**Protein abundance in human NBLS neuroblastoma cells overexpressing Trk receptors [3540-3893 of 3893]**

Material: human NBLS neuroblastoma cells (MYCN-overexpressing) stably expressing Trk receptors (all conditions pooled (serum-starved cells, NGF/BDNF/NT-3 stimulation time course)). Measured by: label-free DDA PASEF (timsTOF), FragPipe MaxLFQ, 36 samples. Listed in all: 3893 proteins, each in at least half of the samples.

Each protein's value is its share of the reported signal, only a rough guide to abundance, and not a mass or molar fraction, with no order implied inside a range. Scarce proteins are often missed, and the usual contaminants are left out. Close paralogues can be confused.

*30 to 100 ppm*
3-ketoacyl-CoA thiolase, peroxisomal (ACAA1) [P09110]; Lysosomal acid phosphatase (ACP2) [P11117]; Beta-actin-like protein 2 (ACTBL2) [Q562R1]; Actin, cytoplasmic 2 (ACTG1) [P63261]; Protein argonaute-1 (AGO1) [Q9UL18]; RAC-beta serine/threonine-protein kinase (AKT2) [P31751]; Dol-P-Glc:Glc(2)Man(9)GlcNAc(2)-PP-Dol alpha-1,2-glucosyltransferase (ALG10) [Q5BKT4]; RNA demethylase ALKBH5 (ALKBH5) [Q6P6C2]; Anaphase-promoting complex subunit 5 (ANAPC5) [Q9UJX4]; Ankyrin repeat and KH domain-containing protein 1 (ANKHD1) [Q8IWZ3]; Ankyrin repeat and MYND domain-containing protein 2 (ANKMY2) [Q8IV38]; Ankyrin repeat and SAM domain-containing protein 1A (ANKS1A) [Q92625]; AP-3 complex subunit mu-1 (AP3M1) [Q9Y2T2]; Brefeldin A-inhibited guanine nucleotide-exchange protein 1 (ARFGEF1) [Q9Y6D6]; Rho GTPase-activating protein 26 (ARHGAP26) [Q9UNA1]; Arsenite methyltransferase (AS3MT) [Q9HBK9]; Aspartyl/asparaginyl beta-hydroxylase (ASPH) [Q12797]; Alpha-tubulin N-acetyltransferase 1 (ATAT1) [Q5SQI0]; Caytaxin (ATCAY) [Q86WG3]; Calcium-transporting ATPase type 2C member 1 (ATP2C1) [P98194]; Bromo adjacent homology domain-containing 1 protein (BAHD1) [Q8TBE0]; BAR/IMD domain-containing adapter protein 2 (BAIAP2) [Q9UQB8]; B-cell receptor-associated protein 29 (BCAP29) [Q9UHQ4]; Protein bicaudal D homolog 1 (BICD1) [Q96G01]; bMERB domain-containing protein 1 (BMERB1) [Q96MC5]; Uncharacterized protein C11orf96 (C11orf96) [Q7Z7L8]; C2 domain-containing protein 2 (C2CD2) [Q9Y426]; Ashwin (C2orf49) [Q9BVC5]; UPF0461 protein C5orf24 (C5orf24) [Q7Z6I8]; UPF0669 protein C6orf120 (C6orf120) [Q7Z4R8].
Calpain-5 (CAPN5) [O15484]; Capping protein, Arp2/3 and myosin-I linker protein 2 (CARMIL2) [Q6F5E8]; Caspase-7 (CASP7) [P55210]; Protein CBFA2T2 (CBFA2T2) [O43439]; Cyclin-Y (CCNY) [Q8ND76]; CD177 antigen (CD177) [Q8N6Q3]; Parafibromin (CDC73) [Q6P1J9]; CDKN2AIP N-terminal-like protein (CDKN2AIPNL) [Q96HQ2]; Chromodomain Y-like protein (CDYL) [Q9Y232]; Centromere protein C (CENPC) [Q03188]; Choline/ethanolamine kinase (CHKB) [Q9Y259]; Neuronal acetylcholine receptor subunit alpha-5 (CHRNA5) [P30532]; Carbohydrate sulfotransferase 14 (CHST14) [Q8NCH0]; Cip1-interacting zinc finger protein (CIZ1) [Q9ULV3]; Lipid scramblase CLPTM1L (CLPTM1L) [Q96KA5]; Capping protein-inhibiting regulator of actin dynamics (CRACD) [Q6ZU35]; Protein disulfide isomerase CRELD2 (CRELD2) [Q6UXH1]; Corticoliberin (CRH) [P06850]; Cysteine-rich PDZ-binding protein (CRIPT) [Q9P021]; Ketimine reductase mu-crystallin (CRYM) [Q14894]; Cytochrome P450 20A1 (CYP20A1) [Q6UW02]; Lipoamide acyltransferase component of branched-chain alpha-keto acid dehydrogenase complex, mitochondrial (DBT) [P11182]; DDB1- and CUL4-associated factor 13 (DCAF13) [Q9NV06]; 7-dehydrocholesterol reductase (DHCR7) [Q9UBM7]; ATP-dependent RNA helicase DHX8 (DHX8) [Q14562]; Dynein axonemal assembly factor 10 (DNAAF10) [Q96MX6]; DnaJ homolog subfamily C member 17 (DNAJC17) [Q9NVM6]; DnaJ homolog subfamily C member 5 (DNAJC5) [Q9H3Z4]; Decapping and exoribonuclease protein (DXO) [O77932]; Eukaryotic translation elongation factor 1 epsilon-1 (EEF1E1) [O43324].
Eukaryotic translation initiation factor 1A, Y-chromosomal (EIF1AY) [O14602]; Eukaryotic translation initiation factor 2D (EIF2D) [P41214]; ER membrane protein complex subunit 1 (EMC1) [Q8N766]; Band 4.1-like protein 1 (EPB41L1) [Q9H4G0]; Protein FAM210B, mitochondrial (FAM210B) [Q96KR6]; F-box only protein 28 (FBXO28) [Q9NVF7]; Alpha-ketoglutarate-dependent dioxygenase FTO (FTO) [Q9C0B1]; GDP-fucose protein O-fucosyltransferase 4 (FUT11) [Q495W5]; Polypeptide N-acetylgalactosaminyltransferase 16 (GALNT16) [Q8N428]; GRIP and coiled-coil domain-containing protein 2 (GCC2) [Q8IWJ2]; Lysophospholipase D GDPD1 (GDPD1) [Q8N9F7]; Gem-associated protein 6 (GEMIN6) [Q8WXD5]; PDZ domain-containing protein GIPC1 (GIPC1) [O14908]; Glutamine synthetase (GLUL) [P15104]; Guanine nucleotide-binding protein subunit alpha-14 (GNA14) [O95837]; Guanine nucleotide-binding protein G(q) subunit alpha (GNAQ) [P50148]; G protein-regulated inducer of neurite outgrowth 3 (GPRIN3) [Q6ZVF9]; Alanine aminotransferase 2 (GPT2) [Q8TD30]; Glutathione peroxidase 7 (GPX7) [Q96SL4]; GRAM domain-containing protein 4 (GRAMD4) [Q6IC98]; Beta-adrenergic receptor kinase 1 (GRK2) [P25098]; Histone H2B type 2-K1 (H2BK1) [A0A2R8Y619]; GDH/6PGL endoplasmic bifunctional protein (H6PD) [O95479]; HEAT repeat-containing protein 6 (HEATR6) [Q6AI08]; 3-hydroxyisobutyrate dehydrogenase, mitochondrial (HIBADH) [P31937]; Huntingtin-interacting protein 1 (HIP1) [O00291]; HCLS1-binding protein 3 (HS1BP3) [Q53T59]; Heparan sulfate 2-O-sulfotransferase 1 (HS2ST1) [Q7LGA3]; Integrator complex subunit 13 (INTS13) [Q9NVM9]; Integrator complex subunit 4 (INTS4) [Q96HW7].
Katanin p60 ATPase-containing subunit A-like 1 (KATNAL1) [Q9BW62]; Kelch repeat and BTB domain-containing protein 4 (KBTBD4) [Q9NVX7]; BTB/POZ domain-containing protein KCTD15 (KCTD15) [Q96SI1]; BTB/POZ domain-containing protein KCTD5 (KCTD5) [Q9NXV2]; Dyslexia-associated protein KIAA0319-like protein (KIAA0319L) [Q8IZA0]; Sickle tail protein homolog (KIAA1217) [Q5T5P2]; Kinesin-like protein KIF14 (KIF14) [Q15058]; Lysocardiolipin acyltransferase 1 (LCLAT1) [Q6UWP7]; Leukocyte receptor cluster member 8 (LENG8) [Q96PV6]; Legumain (LGMN) [Q99538]; Lysophospholipid acyltransferase LPCAT4 (LPCAT4) [Q643R3]; Acyl-CoA:lysophosphatidylglycerol acyltransferase 1 (LPGAT1) [Q92604]; Lipopolysaccharide-responsive and beige-like anchor protein (LRBA) [P50851]; Microtubule-associated protein 1 light chain 3 beta 2 (MAP1LC3B2) [A6NCE7]; Serine/threonine-protein kinase MARK1 (MARK1) [Q9P0L2]; Acyl-coenzyme A thioesterase MBLAC2 (MBLAC2) [Q68D91]; Muscleblind-like protein 1 (MBNL1) [Q9NR56]; Malonyl-CoA-acyl carrier protein transacylase, mitochondrial (MCAT) [Q8IVS2]; Microspherule protein 1 (MCRS1) [Q96EZ8]; RNA N(6)-adenosine-methyltransferase METTL16 (METTL16) [Q86W50]; Microfibrillar-associated protein 2 (MFAP2) [P55001]; Mitofusin-2 (MFN2) [O95140]; MAX gene-associated protein (MGA) [Q8IWI9]; [F-actin]-monooxygenase MICAL1 (MICAL1) [Q8TDZ2]; ER membrane protein complex subunit 5 (MMGT1) [Q8N4V1]; Protein MMS22-like (MMS22L) [Q6ZRQ5]; CDK-activating kinase assembly factor MAT1 (MNAT1) [P51948]; MOB kinase activator 3A (MOB3A) [Q96BX8]; rRNA methyltransferase 1, mitochondrial (MRM1) [Q6IN84]; Large ribosomal subunit protein mL39 (MRPL39) [Q9NYK5].
Small ribosomal subunit protein uS2m (MRPS2) [Q9Y399]; E3 ubiquitin-protein ligase MYCBP2 (MYCBP2) [O75592]; Myelin transcription factor 1 (MYT1) [Q01538]; Nucleus accumbens-associated protein 1 (NACC1) [Q96RE7]; Nuclear receptor coactivator 7 (NCOA7) [Q8NI08]; Nectin-1 (NECTIN1) [Q15223]; Neogenin (NEO1) [Q92859]; Nuclear factor 1 C-type (NFIC) [P08651]; NF-kappa-B inhibitor beta (NFKBIB) [Q15653]; Nuclear factor related to kappa-B-binding protein (NFRKB) [Q6P4R8]; Nucleolar protein 11 (NOL11) [Q9H8H0]; RNA-binding protein Nova-2 (NOVA2) [Q9UNW9]; NPC intracellular cholesterol transporter 1 (NPC1) [O15118]; Nuclear receptor subfamily 2 group C member 2 (NR2C2) [P49116]; Nuclear receptor-binding protein (NRBP1) [Q9UHY1]; Ribosome biogenesis protein NSA2 homolog (NSA2) [O95478]; Histone-lysine N-methyltransferase NSD3 (NSD3) [Q9BZ95]; 5-cytosine rRNA methyltransferase NSUN4 (NSUN4) [Q96CB9]; 5'(3')-deoxyribonucleotidase, cytosolic type (NT5C) [Q8TCD5]; 5'-nucleotidase domain-containing protein 3 (NT5DC3) [Q86UY8]; Bis(5'-nucleosyl)-tetraphosphatase [asymmetrical] (NUDT2) [P50583]; Nucleoporin p54 (NUP54) [Q7Z3B4]; tRNA N6-adenosine threonylcarbamoyltransferase, mitochondrial (OSGEPL1) [Q9H4B0]; RNA polymerase II-associated factor 1 homolog (PAF1) [Q8N7H5]; Pre-B-cell leukemia transcription factor 2 (PBX2) [P40425]; Programmed cell death protein 10 (PDCD10) [Q9BUL8]; Phosducin-like protein (PDCL) [Q13371]; Platelet-derived growth factor receptor beta (PDGFRB) [P09619]; PDZ and LIM domain protein 4 (PDLIM4) [P50479]; PDZ and LIM domain protein 7 (PDLIM7) [Q9NR12].
6-phosphogluconolactonase (PGLS) [O95336]; PHD finger protein 10 (PHF10) [Q8WUB8]; GPI-anchor transamidase (PIGK) [Q92643]; Plakophilin-4 (PKP4) [Q99569]; 1-phosphatidylinositol 4,5-bisphosphate phosphodiesterase beta-3 (PLCB3) [Q01970]; 1-phosphatidylinositol 4,5-bisphosphate phosphodiesterase beta-4 (PLCB4) [Q15147]; Procollagen-lysine,2-oxoglutarate 5-dioxygenase 2 (PLOD2) [O00469]; DNA polymerase alpha catalytic subunit (POLA1) [P09884]; DNA polymerase beta (POLB) [P06746]; Liprin-alpha-3 (PPFIA3) [O75145]; Peptidyl-prolyl cis-trans isomerase E (PPIE) [Q9UNP9]; E3 ubiquitin-protein ligase PPP1R11 (PPP1R11) [O60927]; Protein PRRC2B (PRRC2B) [Q5JSZ5]; Prostaglandin reductase 1 (PTGR1) [Q14914]; Serine/threonine-protein phosphatase 2A activator (PTPA) [Q15257]; Tyrosine-protein phosphatase non-receptor type 2 (PTPN2) [P17706]; Tyrosine-protein phosphatase non-receptor type 9 (PTPN9) [P43378]; Queuine tRNA-ribosyltransferase catalytic subunit 1 (QTRT1) [Q9BXR0]; Coiled-coil domain-containing protein R3HCC1L (R3HCC1L) [Q7Z5L2]; R3H domain-containing protein 1 (R3HDM1) [Q15032]; Ras-related protein Rab-22A (RAB22A) [Q9UL26]; Ras-related protein Rab-8B (RAB8B) [Q92930]; Ral GTPase-activating protein subunit beta (RALGAPB) [Q86X10]; RNA-binding Raly-like protein (RALYL) [Q86SE5]; Ras-associated and pleckstrin homology domains-containing protein 1 (RAPH1) [Q70E73]; RCC1-like G exchanging factor-like protein (RCC1L) [Q96I51]; Arginine-glutamic acid dipeptide repeats protein (RERE) [Q9P2R6]; Regulatory factor X-associated protein (RFXAP) [O00287]; E3 ubiquitin ligase RNF121 (RNF121) [Q9H920]; E3 ubiquitin-protein ligase RNF25 (RNF25) [Q96BH1].
Ribosomal protein eL22-like (RPL22L1) [Q6P5R6]; Retinoic acid receptor RXR-beta (RXRB) [P28702]; Scaffold attachment factor B2 (SAFB2) [Q14151]; Sterile alpha motif domain-containing protein 1 (SAMD1) [Q6SPF0]; Protein SCO2 homolog, mitochondrial (SCO2) [O43819]; Splicing regulator SDE2 (SDE2) [Q6IQ49]; SAGA-associated factor 29 (SGF29) [Q96ES7]; Electrogenic aspartate/glutamate antiporter SLC25A12, mitochondrial (SLC25A12) [O75746]; Mitochondrial carnitine/acylcarnitine carrier protein (SLC25A20) [O43772]; Mitochondrial adenyl nucleotide antiporter SLC25A24 (SLC25A24) [Q6NUK1]; Long-chain fatty acid transport protein 4 (SLC27A4) [Q6P1M0]; Ribosome biogenesis protein SLX9 homolog (SLX9) [Q9NSI2]; Telomerase-binding protein EST1A (SMG6) [Q86US8]; Small integral membrane protein 12 (SMIM12) [Q96EX1]; Putative small nuclear ribonucleoprotein G-like protein 15 (SNRPGP15) [A8MWD9]; Sortilin (SORT1) [Q99523]; Sperm-associated antigen 5 (SPAG5) [Q96R06]; Msx2-interacting protein (SPEN) [Q96T58]; Testican-1 (SPOCK1) [Q08629]; Serum response factor-binding protein 1 (SRFBP1) [Q8NEF9]; Serine/threonine-protein kinase 38 (STK38) [Q15208]; Striatin-4 (STRN4) [Q9NRL3]; Syntaxin-1B (STX1B) [P61266]; Syntaxin-4 (STX4) [Q12846]; Sin3 histone deacetylase corepressor complex component SDS3 (SUDS3) [Q9H7L9]; ATP-dependent RNA helicase SUPV3L1, mitochondrial (SUPV3L1) [Q8IYB8]; Synaptotagmin-5 (SYT5) [O00445]; Protein TANC1 (TANC1) [Q9C0D5]; RISC-loading complex subunit TARBP2 (TARBP2) [Q15633]; Protein TASOR (TASOR) [Q9UK61].
Transcription elongation factor A protein-like 1 (TCEAL1) [Q15170]; Transmembrane protein 245 (TMEM245) [Q9H330]; TRAF2 and NCK-interacting protein kinase (TNIK) [Q9UKE5]; Tonsoku-like protein (TONSL) [Q96HA7]; Torsin-1B (TOR1B) [O14657]; Tumor protein D54 (TPD52L2) [O43399]; TNF receptor-associated factor 4 (TRAF4) [Q9BUZ4]; E3 ubiquitin-protein ligase TRIM32 (TRIM32) [Q13049]; E3 ubiquitin-protein ligase TRIM65 (TRIM65) [Q6PJ69]; Trophinin (TRO) [Q12816]; Tuberin (TSC2) [P49815]; Tubulin beta-1 chain (TUBB1) [Q9H4B7]; Terminal uridylyltransferase 7 (TUT7) [Q5VYS8]; Ubiquitin/ISG15-conjugating enzyme E2 L6 (UBE2L6) [O14933]; Putative E3 ubiquitin-protein ligase UBR7 (UBR7) [Q8N806]; Ubiquitin recognition factor in ER-associated degradation protein 1 (UFD1) [Q92890]; BRCA1-A complex subunit RAP80 (UIMC1) [Q96RL1]; Serine/threonine-protein kinase ULK3 (ULK3) [Q6PHR2]; Netrin receptor UNC5C (UNC5C) [O95185]; Nucleolar pre-ribosomal-associated protein 1 (URB1) [O60287]; Upstream stimulatory factor 2 (USF2) [Q15853]; U3 small nucleolar RNA-associated protein 4 homolog (UTP4) [Q969X6]; VIP peptides (VIP) [P01282]; Vacuole membrane protein 1 (VMP1) [Q96GC9]; Visinin-like protein 1 (VSNL1) [P62760]; Vesicle transport through interaction with t-SNAREs homolog 1B (VTI1B) [Q9UEU0]; WD repeat-containing protein 75 (WDR75) [Q8IWA0]; WD repeat-containing protein 76 (WDR76) [Q9H967]; Serine/threonine-protein kinase WNK1 (WNK1) [Q9H4A3]; DNA repair protein complementing XP-C cells (XPC) [Q01831].
Zinc finger CCCH domain-containing protein 8 (ZC3H8) [Q8N5P1]; Zinc finger CCHC-type and RNA-binding motif-containing protein 1 (ZCRB1) [Q8TBF4]; AN1-type zinc finger protein 5 (ZFAND5) [O76080]; Zinc finger protein 148 (ZNF148) [Q9UQR1]; Zinc finger protein 532 (ZNF532) [Q9HCE3]; Zinc finger protein 579 (ZNF579) [Q8NAF0]; Zinc finger protein 629 (ZNF629) [Q9UEG4].

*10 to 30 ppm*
Acetyl-coenzyme A synthetase, cytoplasmic (ACSS2) [Q9NR19]; A-kinase anchor protein 8 (AKAP8) [O43823]; Protein angel homolog 2 (ANGEL2) [Q5VTE6]; Apoptotic protease-activating factor 1 (APAF1) [O14727]; DNA dC->dU-editing enzyme APOBEC-3C (APOBEC3C) [Q9NRW3]; Amyloid-beta precursor protein (APP) [P05067]; Autophagy protein 5 (ATG5) [Q9H1Y0]; Phospholipid-transporting ATPase IH (ATP11A) [P98196]; Bromodomain adjacent to zinc finger domain protein 2B (BAZ2B) [Q9UIF8]; RecQ-like DNA helicase BLM (BLM) [P54132]; BRO1 domain-containing protein BROX (BROX) [Q5VW32]; Mitotic checkpoint serine/threonine-protein kinase BUB1 beta (BUB1B) [O60566]; Uncharacterized protein C1orf198 (C1orf198) [Q9H425]; Calcitonin gene-related peptide 2 (CALCB) [P10092]; Coiled-coil domain-containing protein 22 (CCDC22) [O60826]; Coiled-coil domain-containing protein 91 (CCDC91) [Q7Z6B0].
Cdc42 effector protein 4 (CDC42EP4) [Q9H3Q1]; Cyclin-dependent kinase 11B (CDK11B) [P21127]; Chromatin remodeling regulator CECR2 (CECR2) [Q9BXF3]; Centrosomal protein of 128 kDa (CEP128) [Q6ZU80]; Charged multivesicular body protein 1a (CHMP1A) [Q9HD42]; Conserved oligomeric Golgi complex subunit 7 (COG7) [P83436]; CREB-binding protein (CREBBP) [Q92793]; CREB-regulated transcription coactivator 2 (CRTC2) [Q53ET0]; DDB1- and CUL4-associated factor 10 (DCAF10) [Q5QP82]; DET1- and DDB1-associated protein 1 (DDA1) [Q9BW61]; Derlin-1 (DERL1) [Q9BUN8]; ATP-dependent RNA helicase DHX29 (DHX29) [Q7Z478]; DmX-like protein 2 (DMXL2) [Q8TDJ6]; Dedicator of cytokinesis protein 11 (DOCK11) [Q5JSL3]; Segment polarity protein dishevelled homolog DVL-2 (DVL2) [O14641]; ER membrane protein complex subunit 3 (EMC3) [Q9P0I2].
Enhancer of polycomb homolog 1 (EPC1) [Q9H2F5]; Ephrin type-B receptor 2 (EPHB2) [P29323]; Exocyst complex component 5 (EXOC5) [O00471]; Exocyst complex component 6B (EXOC6B) [Q9Y2D4]; Adrenodoxin, mitochondrial (FDX1) [P10109]; Mitochondrial fission 1 protein (FIS1) [Q9Y3D6]; Protein flightless-1 homolog (FLII) [Q13045]; Fibroblast growth factor receptor substrate 2 (FRS2) [Q8WU20]; FSD1-like protein (FSD1L) [Q9BXM9]; GEM-interacting protein (GMIP) [Q9P107]; Dihydroxyacetone phosphate acyltransferase (GNPAT) [O15228]; General transcription factor IIH subunit 1 (GTF2H1) [P32780]; Histone deacetylase 4 (HDAC4) [P56524]; HEAT repeat-containing protein 5B (HEATR5B) [Q9P2D3]; Signal peptide peptidase (HM13) [Q8TCT9]; Integrator complex subunit 9 (INTS9) [Q9NV88].
Importin-8 (IPO8) [O15397]; Immunoglobulin superfamily containing leucine-rich repeat protein 2 (ISLR2) [Q6UXK2]; Histone-lysine N-methyltransferase 2D (KMT2D) [O14686]; Colorectal mutant cancer protein (MCC) [P23508]; Mediator of RNA polymerase II transcription subunit 16 (MED16) [Q9Y2X0]; 7SK snRNA methylphosphate capping enzyme (MEPCE) [Q7L2J0]; MICOS complex subunit MIC10 (MICOS10) [Q5TGZ0]; Mortality factor 4-like protein 2 (MORF4L2) [Q15014]; Mitochondrial pyruvate carrier 2 (MPC2) [O95563]; DNA-3-methyladenine glycosylase (MPG) [P29372]; ATP synthase F(0) complex subunit 8 (MT-ATP8) [P03928]; NEDD4-binding protein 1 (N4BP1) [O75113]; NGFI-A-binding protein 2 (NAB2) [Q15742]; Condensin-2 complex subunit D3 (NCAPD3) [P42695]; Nuclear receptor corepressor 1 (NCOR1) [O75376]; RNA-binding protein NOB1 (NOB1) [Q9ULX3].
Pre-B-cell leukemia transcription factor 1 (PBX1) [P40424]; Prefoldin subunit 5 (PFDN5) [Q99471]; 1-phosphatidylinositol 4,5-bisphosphate phosphodiesterase beta-1 (PLCB1) [Q9NQ66]; DNA-directed RNA polymerase II subunit GRINL1A (POLR2M) [P0CAP2]; DNA-directed RNA polymerase III subunit RPC8 (POLR3H) [Q9Y535]; DNA primase small subunit (PRIM1) [P49642]; Protein arginine N-methyltransferase 6 (PRMT6) [Q96LA8]; Proline-rich protein 36 (PRR36) [Q9H6K5]; Exopolyphosphatase PRUNE1 (PRUNE1) [Q86TP1]; Protein prune homolog 2 (PRUNE2) [Q8WUY3]; RNA-binding protein 20 (RBM20) [Q5T481]; RAB11-binding protein RELCH (RELCH) [Q9P260]; RELT-like protein 1 (RELL1) [Q8IUW5]; Ribosomal oxygenase 2 (RIOX2) [Q8IUF8]; Regulator of microtubule dynamics protein 3 (RMDN3) [Q96TC7]; Lysine-specific demethylase RSBN1L (RSBN1L) [Q6PCB5].
Serine/Arginine-related protein 53 (RSRC1) [Q96IZ7]; Stearoyl-CoA desaturase 5 (SCD5) [Q86SK9]; Selenocysteine insertion sequence-binding protein 2 (SECISBP2) [Q96T21]; Sentrin-specific protease 3 (SENP3) [Q9H4L4]; Sodium-dependent phosphate transporter 1 (SLC20A1) [Q8WUM9]; Mitochondrial ornithine transporter 1 (SLC25A15) [Q9Y619]; Slit homolog 3 protein (SLIT3) [O75094]; Sorting nexin-27 (SNX27) [Q96L92]; Cytospin-A (SPECC1L) [Q69YQ0]; Protein sprouty homolog 4 (SPRY4) [Q9C004]; Translocon-associated protein subunit gamma (SSR3) [Q9UNL2]; Transcription initiation factor TFIID subunit 5 (TAF5) [Q15542]; Teneurin-3 (TENM3) [Q9P273]; Terminal nucleotidyltransferase 4B (TENT4B) [Q8NDF8]; tRNA (32-2'-O)-methyltransferase regulator THADA (THADA) [Q6YHU6]; TATA element modulatory factor (TMF1) [P82094].
Thioredoxin-related transmembrane protein 4 (TMX4) [Q9H1E5]; UBX domain-containing protein 4 (UBXN4) [Q92575]; UBX domain-containing protein 8 (UBXN8) [O00124]; ATPase WRNIP1 (WRNIP1) [Q96S55]; 5'-3' exoribonuclease 1 (XRN1) [Q8IZH2]; Zinc finger CCCH domain-containing protein 7A (ZC3H7A) [Q8IWR0]; Zinc finger C3H1 domain-containing protein (ZFC3H1) [O60293]; Zinc finger protein 316 (ZNF316) [A6NFI3].

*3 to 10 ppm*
Sideroflexin-2 (SFXN2) [Q96NB2]; Nonsense-mediated mRNA decay factor SMG7 (SMG7) [Q92540]; Zinc finger and BTB domain-containing protein 11 (ZBTB11) [O95625].